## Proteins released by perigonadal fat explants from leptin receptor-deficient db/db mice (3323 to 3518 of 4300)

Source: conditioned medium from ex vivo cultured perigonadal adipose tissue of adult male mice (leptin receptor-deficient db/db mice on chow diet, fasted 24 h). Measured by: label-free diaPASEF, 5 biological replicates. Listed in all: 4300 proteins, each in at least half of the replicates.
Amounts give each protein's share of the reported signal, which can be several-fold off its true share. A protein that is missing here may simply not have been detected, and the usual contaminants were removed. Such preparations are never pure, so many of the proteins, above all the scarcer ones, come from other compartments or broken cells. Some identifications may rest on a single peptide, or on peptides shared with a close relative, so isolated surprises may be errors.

rank	gene	accession	name	amount (ppm)
3323	Creld2	Q9CYA0	Protein disulfide isomerase Creld2	15
3324	Fmod	P50608	Fibromodulin	15
3325	Slc7a6os	Q7TPE5	Probable RNA polymerase II nuclear localization protein SLC7A6OS	15
3326	Dtnbp1	Q91WZ8	Dysbindin	15
3327	Hspa14	Q99M31	Heat shock 70 kDa protein 14	15
3328	Golim4	Q8BXA1	Golgi integral membrane protein 4	15
3329	Acss1	Q99NB1	Acetyl-coenzyme A synthetase 2-like, mitochondrial	15
3330	Mif4gd	Q3UBZ5	MIF4G domain-containing protein	15
3331	Sart3	Q9JLI8	Spliceosome associated factor 3, U4/U6 recycling protein	15
3332	Cdr2	P97817	Cerebellar degeneration-related protein 2	15
3333	Ahcyl1	Q80SW1	S-adenosylhomocysteine hydrolase-like protein 1	15
3334	Cdk2	P97377	Cyclin-dependent kinase 2	15
3335	Nexn	Q7TPW1	Nexilin	15
3336	Dhx8	A2A4P0	ATP-dependent RNA helicase DHX8	15
3337	Sat2	Q6P8J2	Thialysine N-epsilon-acetyltransferase	15
3338	Gabpa	Q00422	GA-binding protein alpha chain	15
3339	Tagln3	Q9R1Q8	Transgelin-3	15
3340	Ldlrap1	Q8C142	Low density lipoprotein receptor adapter protein 1	15
3341	Rc3h1/Rc3h2	Q4VGL6	Roquin-1	15
3342	Ly6c1	P0CW02	Lymphocyte antigen 6C1	15
3343	Ccz1	Q8C1Y8	Vacuolar fusion protein CCZ1 homolog	15
3344	Dnajc3	Q91YW3	DnaJ homolog subfamily C member 3	15
3345	Ntmt1	Q8R2U4	N-terminal Xaa-Pro-Lys N-methyltransferase 1	15
3346	Sh3bp2	Q06649	SH3 domain-binding protein 2	15
3347	Isca1	Q9D924	Iron-sulfur cluster assembly 1 homolog, mitochondrial	15
3348	Chchd6	Q91VN4	MICOS complex subunit Mic25	15
3349	Becn1	O88597	Beclin-1	15
3350	Rnf214	Q8BFU3	RING finger protein 214	15
3351	Thumpd3	P97770	tRNA (guanine(6)-N(2))-methyltransferase THUMP3	14
3352	Triap1	Q9D8Z2	TP53-regulated inhibitor of apoptosis 1	14
3353	Elp1	Q7TT37	Elongator complex protein 1	14
3354	Pdlim2	Q8R1G6	PDZ and LIM domain protein 2	14
3355	Rsl1d1	Q8BVY0	Ribosomal L1 domain-containing protein 1	14
3356	Pdcd2	P46718	Programmed cell death protein 2	14
3357	Pik3c3	Q6PF93	Phosphatidylinositol 3-kinase catalytic subunit type 3	14
3358	Kpna1	Q60960	Importin subunit alpha-5	14
3359	Xpo7	Q9EPK7	Exportin-7	14
3360	Pdxp	P60487	Chronophin	14
3361	Exoc7	O35250	Exocyst complex component 7	14
3362	Sphk2	Q9JIA7	Sphingosine kinase 2	14
3363	Pi4ka	E9Q3L2	Phosphatidylinositol 4-kinase alpha	14
3364	Scrn1	Q9CZC8	Secernin-1	14
3365	Senp8	Q9D2Z4	Sentrin-specific protease 8	14
3366	Ccar2	Q8VDP4	Cell cycle and apoptosis regulator protein 2	14
3367	Sestd1	Q80UK0	SEC14 domain and spectrin repeat-containing protein 1	14
3368	Anxa3	O35639	Annexin A3	14
3369	Dph5	Q9CWQ0	Diphthine methyl ester synthase	14
3370	Hsd17b12	O70503	Very-long-chain 3-oxoacyl-CoA reductase	14
3371	Ptgds	O09114	Prostaglandin-H2 D-isomerase	14
3372	Cfdp1	O88271	Craniofacial development protein 1	14
3373	Cttnbp2nl	Q99LJ0	CTTNBP2 N-terminal-like protein	14
3374	Ogt	Q8CGY8	UDP-N-acetylglucosamine--peptide N-acetylglucosaminyltransferase 110 kDa subunit	14
3375	Iws1	Q8C1D8	Protein IWS1 homolog	14
3376	Ccdc62	E9PVD1	Coiled-coil domain-containing protein 62	14
3377	Pip4k2a	O70172	Phosphatidylinositol 5-phosphate 4-kinase type-2 alpha	14
3378	Mst1	P26928	Hepatocyte growth factor-like protein	14
3379	Bcas2	Q9D287	Pre-mRNA-splicing factor SPF27	14
3380	Plxnd1	Q3UH93	Plexin-D1	14
3381	Erbin	Q80TH2	Erbin	14
3382	Ifitm3	Q9CQW9	Interferon-induced transmembrane protein 3	14
3383	Dgat1	Q9Z2A7	Diacylglycerol O-acyltransferase 1	14
3384	Cux1	P53564	Homeobox protein cut-like 1	14
3385	Bckdha	P50136	2-oxoisovalerate dehydrogenase subunit alpha, mitochondrial	14
3386	Sncb	Q91ZZ3	Beta-synuclein	14
3387	Nckap1l	Q8K1X4	Nck-associated protein 1-like	14
3388	Rnf213	E9Q555	E3 ubiquitin-protein ligase RNF213	14
3389	Ca4	Q64444	Carbonic anhydrase 4	14
3390	C2cd5	Q7TPS5	C2 domain-containing protein 5	14
3391	Ero1a	Q8R180	ERO1-like protein alpha	14
3392	Synj1	Q8CHC4	Synaptojanin-1	14
3393	Maco1	Q7TQE6	Macoilin	14
3394	Entpd2	O55026	Ectonucleoside triphosphate diphosphohydrolase 2	14
3395	Ypel5	P62700	Protein yippee-like 5	14
3396	Tmod2	Q9JKK7	Tropomodulin-2	14
3397	Cutc	Q9D8X1	Copper homeostasis protein cutC homolog	14
3398	Dctpp1	Q9QY93	dCTP pyrophosphatase 1	14
3399	Tmed2	Q9R0Q3	Transmembrane emp24 domain-containing protein 2	14
3400	Dnajc9	Q91WN1	DnaJ homolog subfamily C member 9	14
3401	Tbcel	Q8C5W3	Tubulin-specific chaperone cofactor E-like protein	14
3402	Sap18	O55128	Histone deacetylase complex subunit SAP18	14
3403	Hint3	Q9CPS6	Adenosine 5'-monophosphoramidase HINT3	14
3404	Dcbld2	Q91ZV3	Discoidin, CUB and LCCL domain-containing protein 2	14
3405	Stat6	P52633	Signal transducer and transcription activator 6	14
3406	Ehhadh	Q9DBM2	Peroxisomal bifunctional enzyme	14
3407	Skt	A2AQ25	Sickle tail protein	14
3408	Dmpk	P54265	Myotonin-protein kinase	14
3409	Psmg3	Q9CZH3	Proteasome assembly chaperone 3	14
3410	Ccdc9	Q8VC31	Coiled-coil domain-containing protein 9	14
3411	Malt1	Q2TBA3	Mucosa-associated lymphoid tissue lymphoma translocation protein 1 homolog	14
3412	Wdr26	Q8C6G8	WD repeat-containing protein 26	14
3413	Mib1	Q80SY4	E3 ubiquitin-protein ligase MIB1	14
3414	Rbfox1/Rbfox2	Q9JJ43	RNA binding protein fox-1 homolog 1	14
3415	Lrsam1	Q80ZI6	E3 ubiquitin-protein ligase LRSAM1	14
3416	Atxn2	O70305	Ataxin-2	13
3417	Wdsub1	Q9D0I6	WD repeat, SAM and U-box domain-containing protein 1	13
3418	Dnajb1	Q9QYJ3	DnaJ homolog subfamily B member 1	13
3419	Lsm14a	Q8K2F8	Protein LSM14 homolog A	13
3420	Cog6	Q8R3I3	Conserved oligomeric Golgi complex subunit 6	13
3421	Msrb2	Q78J03	Methionine-R-sulfoxide reductase B2, mitochondrial	13
3422	Ap4s1	Q9WVL1	AP-4 complex subunit sigma-1	13
3423	Ppp6r2	Q8R3Q2	Serine/threonine-protein phosphatase 6 regulatory subunit 2	13
3424	Pald1	P70261	Paladin	13
3425	Ap5z1	Q3U829	AP-5 complex subunit zeta-1	13
3426	Hpf1	Q8CFE2	Histone PARylation factor 1	13
3427	Ptgfrn	Q9WV91	Prostaglandin F2 receptor negative regulator	13
3428	Phospho2	Q9D9M5	Pyridoxal phosphate phosphatase PHOSPHO2	13
3429	Ptprk	P35822	Receptor-type tyrosine-protein phosphatase kappa	13
3430	Klhdc7a	A2APT9	Kelch domain-containing protein 7A	13
3431	Scoc	Q78YZ6	Short coiled-coil protein	13
3432	Homer3	Q99JP6	Homer protein homolog 3	13
3433	Adat2	Q6P6J0	tRNA-specific adenosine deaminase 2	13
3434	Cog5	Q8C0L8	Conserved oligomeric Golgi complex subunit 5	13
3435	Trappc9	Q3U0M1	Trafficking protein particle complex subunit 9	13
3436	Ik	Q9Z1M8	Protein Red	13
3437	Hmgcl	P38060	Hydroxymethylglutaryl-CoA lyase, mitochondrial	13
3438	Ggh	Q9Z0L8	Gamma-glutamyl hydrolase	13
3439	Armc8	Q9DBR3	Armadillo repeat-containing protein 8	13
3440	Dnajc2	P54103	DnaJ homolog subfamily C member 2	13
3441	Golm1	Q91XA2	Golgi membrane protein 1	13
3442	Septin4	P28661	Septin-4	13
3443	Kank3	Q9Z1P7	KN motif and ankyrin repeat domain-containing protein 3	13
3444	Tbc1d17	Q8BYH7	TBC1 domain family member 17	13
3445	Zer1	Q80ZJ6	Protein zer-1 homolog	13
3446	Tab1	Q8CF89	TGF-beta-activated kinase 1 and MAP3K7-binding protein 1	13
3447	Pik3r4	Q8VD65	Phosphoinositide 3-kinase regulatory subunit 4	13
3448	Vps52	Q8C754	Vacuolar protein sorting-associated protein 52 homolog	13
3449	Gid4	Q9CPY6	Glucose-induced degradation protein 4 homolog	13
3450	Shmt1	P50431	Serine hydroxymethyltransferase, cytosolic	13
3451	Yrdc	Q3U5F4	Threonylcarbamoyl-AMP synthase	13
3452	Folr2	Q05685	Folate receptor beta	13
3453	Htra3	Q9D236	Serine protease HTRA3	13
3454	RtcA	Q9D7H3	RNA 3'-terminal phosphate cyclase	13
3455	Dpyd	Q8CHR6	Dihydropyrimidine dehydrogenase [NADP(+)]	13
3456	Plcg2	Q8CIH5	1-phosphatidylinositol 4,5-bisphosphate phosphodiesterase gamma-2	13
3457	Wdr45b	Q9CR39	WD repeat domain phosphoinositide-interacting protein 3	13
3458	Lemd3	Q9WU40	Inner nuclear membrane protein Man1	13
3459	Srsf4	Q8VE97	Serine/arginine-rich splicing factor 4	13
3460	Ptprd	Q64487	Receptor-type tyrosine-protein phosphatase delta	13
3461	Atf7	Q8R0S1	Cyclic AMP-dependent transcription factor ATF-7	13
3462	Parp9	Q8CAS9	Protein mono-ADP-ribosyltransferase PARP9	13
3463	Gan	Q8CA72	Gigaxonin	13
3464	Ranbp9	P69566	Ran-binding protein 9	13
3465	Dock1	Q8BUR4	Dedicator of cytokinesis protein 1	13
3466	Exoc2	Q9D4H1	Exocyst complex component 2	13
3467	Fmo2	Q8K2I3	Dimethylaniline monooxygenase [N-oxide-forming] 2	13
3468	Fabp1	P12710	Fatty acid-binding protein, liver	13
3469	Ankrd17	Q99NH0	Ankyrin repeat domain-containing protein 17	13
3470	Rabgap1l	A6H6A9	Rab GTPase-activating protein 1-like	13
3471	Selenos	Q9BCZ4	Selenoprotein S	13
3472	Bmp2k	Q91Z96	BMP-2-inducible protein kinase	13
3473	Pdrg1	P59048	p53 and DNA damage-regulated protein 1	13
3474	Cdo1	P60334	Cysteine dioxygenase type 1	13
3475	Luc7l	Q9CYI4	Putative RNA-binding protein Luc7-like 1	13
3476	Mier1	Q5UAK0	Mesoderm induction early response protein 1	13
3477	Vav2	Q60992	Guanine nucleotide exchange factor VAV2	13
3478	Il1rl1	P14719	Interleukin-1 receptor-like 1	13
3479	Spats2	Q8K1N4	Spermatogenesis-associated serine-rich protein 2	13
3480	Golga4	Q91VW5	Golgin subfamily A member 4	13
3481	Larp7	Q05CL8	La-related protein 7	13
3482	Raver1	Q9CW46	Ribonucleoprotein PTB-binding 1	13
3483	Nfkb2	Q9WTK5	Nuclear factor NF-kappa-B p100 subunit	13
3484	Pag1	Q3U1F9	Phosphoprotein associated with glycosphingolipid-enriched microdomains 1	13
3485	Fst	P47931	Follistatin	13
3486	Inhbb	Q04999	Inhibin beta B chain	12
3487	Ptgis	O35074	Prostacyclin synthase	12
3488	Pmvk	Q9D1G2	Phosphomevalonate kinase	12
3489	Gp1ba	O35930	Platelet glycoprotein Ib alpha chain	12
3490	Rwdd4	Q9CPR1	RWD domain-containing protein 4	12
3491	Spast	Q9QYY8	Spastin	12
3492	Ighv3-6	P18531	Ig heavy chain V region 3-6	12
3493	Cachd1	Q6PDJ1	VWFA and cache domain-containing protein 1	12
3494	Psmg4	P0C7N9	Proteasome assembly chaperone 4	12
3495	Mocos	Q14CH1	Molybdenum cofactor sulfurase	12
3496	Cdc26	Q99JP4	Anaphase-promoting complex subunit CDC26	12
3497	Chst15	Q91XQ5	Carbohydrate sulfotransferase 15	12
3498	Emc8	O70378	ER membrane protein complex subunit 8	12
3499	Wdr5	P61965	WD repeat-containing protein 5	12
3500	Plekhf2	Q91WB4	Pleckstrin homology domain-containing family F member 2	12
3501	Ccnd2	P30280	G1/S-specific cyclin-D2	12
3502	Cog2	Q921L5	Conserved oligomeric Golgi complex subunit 2	12
3503	Iqsec1	Q8R0S2	IQ motif and SEC7 domain-containing protein 1	12
3504	Usp4	P35123	Ubiquitin carboxyl-terminal hydrolase 4	12
3505	Sema4b	Q62179	Semaphorin-4B	12
3506	Top1	Q04750	DNA topoisomerase 1	12
3507	Dnmt1	P13864	DNA (cytosine-5)-methyltransferase 1	12
3508	Plvap	Q91VC4	Plasmalemma vesicle-associated protein	12
3509	Aldh1a2	Q62148	Retinal dehydrogenase 2	12
3510	Cd84	Q18PI6	SLAM family member 5	12
3511	Rer1	Q9CQU3	Protein RER1	12
3512	Hycc1	Q6P9N1	Hyccin	12
3513	Cadm3	Q99N28	Cell adhesion molecule 3	12
3514	Lnpep	Q8C129	Leucyl-cystinyl aminopeptidase	12
3515	Srrm2	Q8BTI8	Serine/arginine repetitive matrix protein 2	12
3516	Hnrnph2	P70333	Heterogeneous nuclear ribonucleoprotein H2	12
3517	Otud4	B2RRE7	OTU domain-containing protein 4	12
3518	Chrac1	Q9JKP8	Chromatin accessibility complex protein 1	12